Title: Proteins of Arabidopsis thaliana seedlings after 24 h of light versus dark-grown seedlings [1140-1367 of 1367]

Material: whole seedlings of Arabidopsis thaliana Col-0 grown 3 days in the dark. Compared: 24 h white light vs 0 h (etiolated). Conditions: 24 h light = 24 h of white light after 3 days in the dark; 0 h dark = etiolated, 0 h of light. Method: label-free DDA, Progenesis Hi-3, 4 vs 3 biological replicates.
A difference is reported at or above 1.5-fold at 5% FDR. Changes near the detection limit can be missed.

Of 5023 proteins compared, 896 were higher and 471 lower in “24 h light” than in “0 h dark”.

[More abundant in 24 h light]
AATP1 (ADP,ATP carrier protein 1, chloroplastic): 1.9x, 4/4 agree; At2g44210 (At2g44210/F4I1.2): 1.9x, 4/4 agree; At5g06220 (Uncharacterized protein At5g06220): 1.9x, 4/4 agree; At1g80030 (AT1G80030 protein): 1.9x, 4/4 agree; At2g37020 (Translin family protein): 1.9x, 4/4 agree; ILL1 (IAA-amino acid hydrolase ILR1-like 1): 1.9x, 4/4 agree; AT5G08540.1: 1.9x, 4/4 agree; CARA (Carbamoyl phosphate synthase small chain, chloroplastic): 1.9x, 4/4 agree; PKP3 (Plastidial pyruvate kinase 3, chloroplastic): 1.9x, 4/4 agree; NAP1;1 (Nucleosome assembly protein 1;1): 1.9x, 4/4 agree; IP5P3/IP5P1 (Type IV inositol polyphosphate 5-phosphatase 3): 1.9x, 4/4 agree; At1g33170 (Probable methyltransferase PMT18): 1.9x, 4/4 agree; PAB (Protein IN CHLOROPLAST ATPASE BIOGENESIS, chloroplastic): 1.9x, 4/4 agree; FAD6 (Omega-6 fatty acid desaturase, chloroplastic): 1.9x, 4/4 agree; RPL24 (Large ribosomal subunit protein uL24c): 1.9x, 4/4 agree; At5g20130 ((thale cress) hypothetical protein): 1.9x, 4/4 agree; FAB2/S-ACP-DES3/S-ACP-DES2 (Stearoyl-[acyl-carrier-protein] 9-desaturase 7, chloroplastic): 1.9x, 4/4 agree; G6PD1 (Glucose-6-phosphate 1-dehydrogenase 1, chloroplastic): 1.9x, 4/4 agree; OASB (Cysteine synthase, chloroplastic/chromoplastic): 1.9x, 4/4 agree; DHS1 (Phospho-2-dehydro-3-deoxyheptonate aldolase 1, chloroplastic): 1.9x, 4/4 agree; IPMS2 (2-isopropylmalate synthase 2, chloroplastic): 1.9x, 4/4 agree; GSTU5 (Glutathione S-transferase U5): 1.8x, 4/4 agree; PSA3 (Photosystem I assembly factor PSA3, chloroplastic): 1.8x, 4/4 agree; SPP3B (Probable sucrose-phosphatase 3b): 1.8x, 4/4 agree; MLP423 (MLP-like protein 423): 1.8x, 4/4 agree; SKL2 (Probable inactive shikimate kinase like 2, chloroplastic): 1.8x, 4/4 agree.
AAE15 (Long-chain-fatty-acid--[acyl-carrier-protein] ligase AEE15, chloroplastic): 1.8x, 4/4 agree; SS1 (Starch synthase 1, chloroplastic/amyloplastic): 1.8x, 4/4 agree; TOC33 (Translocase of chloroplast 33, chloroplastic): 1.8x, 4/4 agree; UGT75D1 (UDP-glycosyltransferase 75D1): 1.8x, 4/4 agree; ABCI7 (Protein ABCI7, chloroplastic): 1.8x, 4/4 agree; At5g10920 (Argininosuccinate lyase, chloroplastic): 1.8x, 4/4 agree; CPN10-2 (10 kDa chaperonin 2, chloroplastic): 1.8x, 4/4 agree; At4g11860 (Uncharacterized protein AT4g11860): 1.8x, 4/4 agree; At5g28840 (GDP-mannose 3,5-epimerase): 1.8x, 4/4 agree; CYFBP (Fructose-1,6-bisphosphatase, cytosolic): 1.8x, 4/4 agree; APXT (L-ascorbate peroxidase T, chloroplastic): 1.8x, 4/4 agree; AT5G35430.1: 1.8x, 4/4 agree; PREP2 (Presequence protease 2, chloroplastic/mitochondrial): 1.8x, 4/4 agree; At2g39080 (Uncharacterized protein At2g39080): 1.8x, 4/4 agree; NOA1 (NO-associated protein 1, chloroplastic/mitochondrial): 1.8x, 4/4 agree; FTSZ2-1 (Cell division protein FtsZ homolog 2-1, chloroplastic): 1.8x, 4/4 agree; AT4G34930.1: 1.8x, 4/4 agree; AT1G17100.1: 1.8x, 4/4 agree; SBP2 (Selenium-binding protein 2): 1.8x, 4/4 agree; XK1 (D-ribulose kinase): 1.8x, 4/4 agree; CPN20 (20 kDa chaperonin, chloroplastic): 1.8x, 4/4 agree; NCA1 (Protein NCA1): 1.8x, 4/4 agree; GULLO2 (L-gulonolactone oxidase 2): 1.8x, 4/4 agree; At2g43630 (Nucleusenvelope protein): 1.8x, 4/4 agree; BAG1 (BAG family molecular chaperone regulator 1): 1.8x, 4/4 agree; At4g18440 (Adenylosuccinate lyase): 1.8x, 4/4 agree.
PSRP2 (Small ribosomal subunit protein cS22): 1.8x, 4/4 agree; XERO2 (Dehydrin Xero 2): 1.8x, 4/4 agree; At5g66720 (Probable protein phosphatase 2C 80): 1.8x, 4/4 agree; At3g26450 (Major latex protein, putative): 1.8x, 4/4 agree; FTSH9/FTSH7 (ATP-dependent zinc metalloprotease FTSH 9, chloroplastic): 1.8x, 4/4 agree; TIC110 (Protein TIC110, chloroplastic): 1.8x, 4/4 agree; RNJ (Ribonuclease J): 1.8x, 4/4 agree; AER (NADPH-dependent oxidoreductase 2-alkenal reductase): 1.7x, 4/4 agree; SS3 (Starch synthase 3, chloroplastic/amyloplastic): 1.7x, 4/4 agree; At3g26460 (Major latex protein-like): 1.7x, 4/4 agree; At2g30695 (peptidylprolyl isomerase): 1.7x, 4/4 agree; DAPF (Diaminopimelate epimerase, chloroplastic): 1.7x, 4/4 agree; APS3 (ATP-sulfurylase 3, chloroplastic): 1.7x, 4/4 agree; At5g10460 (At5g10460): 1.7x, 4/4 agree; ARR18/ARR11/ARR14/… (Two-component response regulator ARR18): 1.7x, 4/4 agree; ASA1 (Anthranilate synthase alpha subunit 1, chloroplastic): 1.7x, 4/4 agree; At2g44050 (6,7-dimethyl-8-ribityllumazine synthase, chloroplastic): 1.7x, 4/4 agree; IPMS1 (2-isopropylmalate synthase 1, chloroplastic): 1.7x, 4/4 agree; KAS1 (3-oxoacyl-[acyl-carrier-protein] synthase I, chloroplastic): 1.7x, 4/4 agree; At2g45990 (Ribosomal RNA small subunit methyltransferase G): 1.7x, 4/4 agree; At4g01883 (Coenzyme Q-binding protein COQ10 START domain-containing protein): 1.7x, 4/4 agree; MSR4 (Peptide methionine sulfoxide reductase A4, chloroplastic): 1.7x, 4/4 agree; NUDT20 (Nudix hydrolase 20, chloroplastic): 1.7x, 4/4 agree; EMB2768 (Tyrosine--tRNA ligase, chloroplastic/mitochondrial): 1.7x, 4/4 agree; NIT1 (Nitrilase 1): 1.7x, 4/4 agree; At4g03200 (Uncharacterized protein At4g03200): 1.7x, 4/4 agree.
At1g56190 (Phosphoglycerate kinase 2, chloroplastic): 1.7x, 4/4 agree; At1g80480 (CobW C-terminal domain-containing protein): 1.7x, 4/4 agree; MAP1B (Methionine aminopeptidase 1B, chloroplastic): 1.7x, 4/4 agree; OBGL (GTP-binding protein OBGC, chloroplastic): 1.7x, 4/4 agree; At4g31140 (Glucan endo-1,3-beta-glucosidase 5): 1.7x, 4/4 agree; NIA1 (Nitrate reductase [NADH] 1): 1.7x, 4/4 agree; IMDH3 (3-isopropylmalate dehydrogenase 3, chloroplastic): 1.7x, 4/4 agree; KEA1 (K(+) efflux antiporter 1, chloroplastic): 1.7x, 4/4 agree; BCAT3 (Branched-chain-amino-acid aminotransferase 3, chloroplastic): 1.7x, 4/4 agree; ISPD (2-C-methyl-D-erythritol 4-phosphate cytidylyltransferase, chloroplastic): 1.7x, 4/4 agree; At1g36320 (Uncharacterized protein): 1.7x, 4/4 agree; At1g77060 (Carboxyvinyl-carboxyphosphonate phosphorylmutase, chloroplastic): 1.7x, 4/4 agree; NDPK2 (Nucleoside diphosphate kinase II, chloroplastic): 1.7x, 4/4 agree; NFS2 (Cysteine desulfurase 1, chloroplastic): 1.7x, 4/4 agree; At3g63540 (Thylakoid lumenal 19 kDa protein, chloroplastic): 1.7x, 4/4 agree; NUDT19 (Nudix hydrolase 19, chloroplastic): 1.7x, 4/4 agree; SHM2 (Serine hydroxymethyltransferase 2, mitochondrial): 1.7x, 4/4 agree; AT5G17710.1: 1.7x, 4/4 agree; EGY1 (Probable zinc metalloprotease EGY1, chloroplastic): 1.7x, 4/4 agree; At1g58270 (Expressed protein): 1.7x, 4/4 agree; CLPT2 (ATP-dependent Clp protease ATP-binding subunit CLPT2, chloroplastic): 1.7x, 4/4 agree; At1g67280 (Probable lactoylglutathione lyase, chloroplastic): 1.7x, 4/4 agree; SIRB (Sirohydrochlorin ferrochelatase, chloroplastic): 1.7x, 4/4 agree; RH14/RH40/RH46 (DEAD-box ATP-dependent RNA helicase 14): 1.7x, 4/4 agree; COR47 (Dehydrin COR47): 1.7x, 4/4 agree; WIN1 (Acetylornithine aminotransferase, chloroplastic/mitochondrial): 1.7x, 4/4 agree.
FAP3 (Fatty-acid-binding protein 3, chloroplastic): 1.7x, 4/4 agree; CLPR2 (ATP-dependent Clp protease proteolytic subunit-related protein 2, chloroplastic): 1.7x, 4/4 agree; TOM2AH2 (Tetraspanin-18): 1.7x, 4/4 agree; At3g03980 (NADPH-dependent aldehyde reductase-like protein, chloroplastic): 1.7x, 4/4 agree; At3g12760 (Defective in cullin neddylation protein): 1.7x, 4/4 agree; TATB (Sec-independent protein translocase protein TATB, chloroplastic): 1.7x, 4/4 agree; At2g35830 (AT2G35830 protein): 1.7x, 4/4 agree; FSD3 (Superoxide dismutase [Fe] 3, chloroplastic): 1.7x, 4/4 agree; SYP21 (Syntaxin-21): 1.7x, 4/4 agree; SRF7 (Protein STRUBBELIG-RECEPTOR FAMILY 7): 1.7x, 4/4 agree; PAP6 (Plastid-lipid-associated protein 6, chloroplastic): 1.7x, 4/4 agree; TIC32 (Short-chain dehydrogenase TIC 32, chloroplastic): 1.7x, 4/4 agree; TET3 (Tetraspanin-3): 1.7x, 4/4 agree; PTAC7 (Protein PLASTID TRANSCRIPTIONALLY ACTIVE 7): 1.7x, 4/4 agree; HGO (Homogentisate 1,2-dioxygenase): 1.7x, 4/4 agree; At1g30910 (MOSC domain-containing protein): 1.7x, 4/4 agree; PIP (Proline iminopeptidase): 1.7x, 4/4 agree; At2g19940 (Probable N-acetyl-gamma-glutamyl-phosphate reductase, chloroplastic): 1.6x, 4/4 agree; CHC1 (Clathrin heavy chain 1): 1.6x, 4/4 agree; At2g22230 (3-hydroxyacyl-[acyl-carrier-protein] dehydratase): 1.6x, 4/4 agree; At4g15545 (Uncharacterized protein At4g15545): 1.6x, 4/4 agree; NAP1;2 (Nucleosome assembly protein 1;2): 1.6x, 4/4 agree; STIC2 (Nucleoid-associated protein At2g24020, chloroplastic): 1.6x, 4/4 agree; HO1 (Heme oxygenase 1, chloroplastic): 1.6x, 4/4 agree; At1g11820 (Glucan endo-1,3-beta-glucosidase 1): 1.6x, 4/4 agree; TOL6 (TOM1-like protein 6): 1.6x, 4/4 agree.
AAE13 (Malonate--CoA ligase): 1.6x, 4/4 agree; DHAR3 (Glutathione S-transferase DHAR3, chloroplastic): 1.6x, 4/4 agree; LTPG6 (Non-specific lipid transfer protein GPI-anchored 6): 1.6x, 4/4 agree; At1g06550 (3-hydroxyisobutyryl-CoA hydrolase-like protein 5): 1.6x, 4/4 agree; NIFU1 (NifU-like protein 1, chloroplastic): 1.6x, 4/4 agree; OEP161 (Outer envelope pore protein 16-1, chloroplastic): 1.6x, 4/4 agree; At3g59980 ((thale cress) hypothetical protein): 1.6x, 4/4 agree; At5g19370 (Rhodanese-like/PpiC domain-containing protein 12, chloroplastic): 1.6x, 4/4 agree; EMB2761 (Threonine--tRNA ligase, chloroplastic/mitochondrial 2): 1.6x, 4/4 agree; RPS15AD (Small ribosomal subunit protein uS8x): 1.6x, 4/4 agree; CLPP3 (ATP-dependent Clp protease proteolytic subunit 3, chloroplastic): 1.6x, 4/4 agree; JAL35 (Jacalin-related lectin 35): 1.6x, 4/4 agree; At5g04830 ((thale cress) hypothetical protein): 1.6x, 4/4 agree; RPL24A/RPL24B (Large ribosomal subunit protein eL24z): 1.6x, 4/4 agree; At3g58610 (Ketol-acid reductoisomerase, chloroplastic): 1.6x, 4/4 agree; CYP71 (Peptidyl-prolyl cis-trans isomerase CYP71): 1.6x, 4/4 agree; LTL1 (GDSL esterase/lipase LTL1): 1.6x, 4/4 agree; UBC35 (Ubiquitin-conjugating enzyme E2 35): 1.6x, 4/4 agree; At4g17470 (Alpha/beta-Hydrolases superfamily protein): 1.6x, 4/4 agree; LPD1 (Dihydrolipoyl dehydrogenase 1, mitochondrial): 1.6x, 4/4 agree; At2g20050/At2g20040 (Protein phosphatase 2C and cyclic nucleotide-binding/kinase domain-containing protein): 1.6x, 4/4 agree; At5g14910 (AT5g14910/F2G14_30): 1.6x, 4/4 agree; At1g14810 (Semialdehyde dehydrogenase family protein): 1.6x, 4/4 agree; GLDP2 (Glycine dehydrogenase (decarboxylating) 2, mitochondrial): 1.6x, 4/4 agree; RPL29 (Large ribosomal subunit protein uL29c): 1.6x, 4/4 agree; At3g47560 (Alpha/beta-Hydrolases superfamily protein): 1.6x, 4/4 agree.
At3g12080 (Uncharacterized protein At3g12080): 1.6x, 4/4 agree; NIT3 (Nitrilase 3): 1.6x, 4/4 agree; FLA15 (Fasciclin-like arabinogalactan protein 15): 1.6x, 4/4 agree; MSRB2 (Peptide methionine sulfoxide reductase B2, chloroplastic): 1.6x, 4/4 agree; 2ODDC23.1/2ODDC23.3 (Homoarginine-6-hydroxylase 2-ODD-C23.1): 1.6x, 4/4 agree; At5g42765 (Uncharacterized protein): 1.6x, 4/4 agree; At3g24170 (Glutathione reductase, cytosolic): 1.6x, 4/4 agree; DHDPS2/DHDPS1 (4-hydroxy-tetrahydrodipicolinate synthase 2, chloroplastic): 1.6x, 4/4 agree; STR4A (Rhodanese-like domain-containing protein 4A, chloroplastic): 1.6x, 4/4 agree; At3g48800 ((thale cress) hypothetical protein): 1.6x, 4/4 agree; UGT75B1 (UDP-glycosyltransferase 75B1): 1.6x, 4/4 agree; CLPP5 (ATP-dependent Clp protease proteolytic subunit 5, chloroplastic): 1.6x, 4/4 agree; DHAD (Dihydroxy-acid dehydratase, chloroplastic): 1.6x, 4/4 agree; At5g01650 (Tautomerase/MIF superfamily protein): 1.6x, 4/4 agree; PNSL1 (Photosynthetic NDH subunit of lumenal location 1, chloroplastic): 1.6x, 4/4 agree; MBD10 (Methyl-CpG-binding domain-containing protein 10): 1.6x, 4/4 agree; ESM1 (GDSL esterase/lipase ESM1): 1.6x, 4/4 agree; At1g33040 (Nascent polypeptide-associated complex subunit alpha-like protein 5): 1.6x, 4/4 agree; At2g21530 (At2g21530): 1.6x, 4/4 agree; HMGCL (Hydroxymethylglutaryl-CoA lyase, mitochondrial): 1.6x, 4/4 agree; At5g24690 (Uncharacterized protein At5g24690): 1.6x, 4/4 agree; TIC40 (Protein TIC 40, chloroplastic): 1.6x, 4/4 agree; At1g74260 (Probable phosphoribosylformylglycinamidine synthase, chloroplastic/mitochondrial): 1.6x, 4/4 agree; At1g55090 (Glutamine-dependent NAD(+) synthetase): 1.6x, 4/4 agree; ERD10 (Dehydrin ERD10): 1.6x, 4/4 agree; MES3 (Methylesterase 3): 1.6x, 4/4 agree.
At3g49470 (Nascent polypeptide-associated complex subunit alpha-like protein 2): 1.6x, 4/4 agree; At1g66430 (Probable fructokinase-6, chloroplastic): 1.6x, 4/4 agree; AT3G11450.1: 1.6x, 4/4 agree; HDT2 (Histone deacetylase HDT2): 1.6x, 4/4 agree; NMT2 (Phosphoethanolamine N-methyltransferase 2): 1.6x, 4/4 agree; ASE2/ASE3 (Amidophosphoribosyltransferase 2, chloroplastic): 1.6x, 4/4 agree; RRF (Ribosome-recycling factor, chloroplastic): 1.6x, 4/4 agree; EDD1 (Glycine--tRNA ligase, chloroplastic/mitochondrial 2): 1.6x, 4/4 agree; NERD/At3g51120 (Zinc finger CCCH domain-containing protein 19): 1.6x, 4/4 agree; At2g44230 (At2g44230/F4I1.4): 1.6x, 4/4 agree; At1g26160 (5'-deoxynucleotidase): 1.6x, 4/4 agree; PNSL5 (Photosynthetic NDH subunit of lumenal location 5, chloroplastic): 1.6x, 4/4 agree; PAL1 (Phenylalanine ammonia-lyase 1): 1.6x, 4/4 agree; PYL1 (Abscisic acid receptor PYL1): 1.6x, 4/4 agree; RPL35B/RPL35C/RPL35D (Large ribosomal subunit protein uL29y): 1.6x, 4/4 agree; UBP13 (Ubiquitin C-terminal hydrolase 13): 1.6x, 4/4 agree; UBP12 (Ubiquitin C-terminal hydrolase 12): 1.6x, 4/4 agree; PSAT2 (Phosphoserine aminotransferase 2, chloroplastic): 1.6x, 4/4 agree; At4g02340 (soluble epoxide hydrolase): 1.6x, 4/4 agree; LEA14 (Probable desiccation-related protein LEA14): 1.6x, 4/4 agree; RPL13B/RPL13C (Large ribosomal subunit protein eL13z): 1.6x, 4/4 agree; At1g64760 (Glucan endo-1,3-beta-glucosidase 8): 1.6x, 4/4 agree; At2g35820 (Uncharacterized protein At2g35820): 1.6x, 4/4 agree; At1g63610 (Uncharacterized protein): 1.6x, 4/4 agree; TIC100 (Protein TIC 100): 1.6x, 4/4 agree; RPS20 (Small ribosomal subunit protein bS20c): 1.5x, 4/4 agree.
SCL30A (Serine/arginine-rich SC35-like splicing factor SCL30A): 1.5x, 4/4 agree; OVA6 (Proline--tRNA ligase, chloroplastic/mitochondrial): 1.5x, 4/4 agree; GATC (Glutamyl-tRNA(Gln) amidotransferase subunit C, chloroplastic/mitochondrial): 1.5x, 4/4 agree; At4g05090 (Putative 3'(2'),5'-bisphosphate nucleotidase, mitochondrial): 1.5x, 4/4 agree; PPA6 (Soluble inorganic pyrophosphatase 6, chloroplastic): 1.5x, 4/4 agree; GPX1 (Phospholipid hydroperoxide glutathione peroxidase 1, chloroplastic): 1.5x, 4/4 agree; AKR2A (Ankyrin repeat domain-containing protein 2A): 1.5x, 4/4 agree; At4g24930 (Thylakoid lumenal 17.9 kDa protein, chloroplastic): 1.5x, 4/4 agree; OTC (Ornithine transcarbamylase, chloroplastic): 1.5x, 4/4 agree; BCAT5 (Branched-chain-amino-acid aminotransferase 5, chloroplastic): 1.5x, 4/4 agree; AT3G07720.1: 1.5x, 4/4 agree; At1g24610 ((thale cress) hypothetical protein): 1.5x, 4/4 agree; AT4G38350.1: 1.5x, 4/4 agree; At2g10940 (At2g10940/F15K19.1): 1.5x, 4/4 agree; OEP24B (Outer envelope pore protein 24B, chloroplastic): 1.5x, 4/4 agree; PAL4 (Phenylalanine ammonia-lyase 4): 1.5x, 4/4 agree; PME16 (Probable pectinesterase/pectinesterase inhibitor 16): 1.5x, 4/4 agree; PKP1 (Plastidial pyruvate kinase 1, chloroplastic): 1.5x, 4/4 agree; HIPP25 (Heavy metal-associated isoprenylated plant protein 25): 1.5x, 4/4 agree; ICR3 (Interactor of constitutive active ROPs 3): 1.5x, 4/4 agree.